# Saccharomyces cerevisiae SIP2 – SNF1 protein kinase subunit beta-2 [P34164]

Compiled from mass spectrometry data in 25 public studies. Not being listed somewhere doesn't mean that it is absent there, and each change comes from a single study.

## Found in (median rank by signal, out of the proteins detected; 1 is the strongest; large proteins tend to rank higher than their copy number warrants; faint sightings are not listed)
- colonies: rank 1300 of 2500 (1 study)
- cultured cells: rank 1800 of 3900 (19 studies, middle half 1500 to 2300)

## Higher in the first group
- glucose-limited chemostat cultures of Saccharomyces cerevisiae CEN.PK113-7D | two-compartment scale-down system with glucose gradients vs single well-mixed chemostat | 1.6× (n=18)
- Saccharomyces cerevisiae cells grown in synthetic complete glucose medium | ups1Δ vs wild type | 1.6× (n=4)

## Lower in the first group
- Saccharomyces cerevisiae chemostat cultures at dilution rate 0.2 per hour | nitrogen limitation (C/N 30) vs carbon limitation | 1.4× (n=2)
- Saccharomyces cerevisiae chemostat cultures at dilution rate 0.2 per hour | nitrogen limitation (C/N 50) vs carbon limitation | 1.4× (n=2)
- Saccharomyces cerevisiae cells | 2 h recovery vs YPE growth, wild type | 2× (n=3)

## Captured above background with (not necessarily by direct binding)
- anti-GFP pull-downs from Saccharomyces cerevisiae cells expressing GFP or GFP-Sgt1 | GFP-Sgt1 pull-down vs GFP alone, at 30 °C | 3.5× (n=4)
- anti-GFP pull-downs from Saccharomyces cerevisiae cells expressing GFP or GFP-Sgt1 | GFP-Sgt1 pull-down vs GFP alone, after heat shock at 42 °C for 30 min | 2.2× (n=4)

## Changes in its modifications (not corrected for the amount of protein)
- S133 phosphorylation (P34164): Saccharomyces cerevisiae cells grown in SD medium | 8 days of starvation vs exponential growth, both untreated | quantified only in day 8 untreated (n=3)
- S133 phosphorylation (P34164): Saccharomyces cerevisiae cells grown in SD medium | heat shock vs exponential growth, both untreated | quantified only in heat shock untreated (n=3)
- S136 phosphorylation (P34164): Saccharomyces cerevisiae cells grown in SD medium | 8 days of starvation vs exponential growth, both untreated | 5.8× higher (n=3)
- S136 phosphorylation (P34164): Saccharomyces cerevisiae cells grown in SD medium | heat shock vs exponential growth, both untreated | quantified only in exponential untreated (n=3)
- S137 phosphorylation (P34164): Saccharomyces cerevisiae cells grown in SD medium | 8 days of starvation vs exponential growth, both untreated | 5× higher (n=3)
- S66 phosphorylation (P34164): Saccharomyces cerevisiae wild-type cells grown in synthetic dextrose complete medium | nitrogen starvation vs exponential growth, wild type | 2× lower (n=6)
- S70 phosphorylation (P34164): Saccharomyces cerevisiae wild-type cells grown in synthetic dextrose complete medium | nitrogen starvation vs exponential growth, wild type | 1.8× lower (n=6)
- S76 phosphorylation (P34164): Saccharomyces cerevisiae cells grown in synthetic dextrose complete medium | rapamycin for 1 h vs untreated, in npr1 deletion cells | 1.6× lower (n=3)
- S76 phosphorylation (P34164): Saccharomyces cerevisiae cells grown in SD medium | 8 days of starvation vs exponential growth, both untreated | quantified only in day 8 untreated (n=3)
- S76 phosphorylation (P34164): Saccharomyces cerevisiae wild-type cells grown in synthetic dextrose complete medium | nitrogen starvation vs exponential growth, wild type | 3.3× lower (n=6)
- T49 phosphorylation (P34164): Saccharomyces cerevisiae cells grown in SD medium | 8 days of starvation vs exponential growth, both untreated | quantified only in day 8 untreated (n=3)
- T49 phosphorylation (P34164): Saccharomyces cerevisiae wild-type cells grown in synthetic dextrose complete medium | nitrogen starvation vs exponential growth, wild type | 18× lower (n=6)